Pseudomonas putida dnaJ, Chaperone protein DnaJ

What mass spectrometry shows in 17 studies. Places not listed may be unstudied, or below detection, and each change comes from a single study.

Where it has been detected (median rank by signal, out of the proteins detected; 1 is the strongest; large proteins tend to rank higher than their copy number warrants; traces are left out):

* cultured cells [#380 of 2000 (16 studies, middle half 330 to 470)]

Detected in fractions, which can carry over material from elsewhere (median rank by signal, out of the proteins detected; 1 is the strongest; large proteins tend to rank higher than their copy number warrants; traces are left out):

* cultured cells, membranes [#670 of 2400 (1 study)]

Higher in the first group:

* isoprenol vs no isoprenol — Pseudomonas putida KT2440 strain HGL0500 cultured in M9 glucose medium — 1.5× (n=3)

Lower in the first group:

* evolved strain LSM1 vs parental strain JE3692, both in high sugar mixture medium — cells of engineered Pseudomonas putida KT2440 strains — 1.8× (n=4)
* 48 h vs 8 h in deepwell plates — Pseudomonas putida KT2440 engineered strain 2595 — 1.6× (n=3)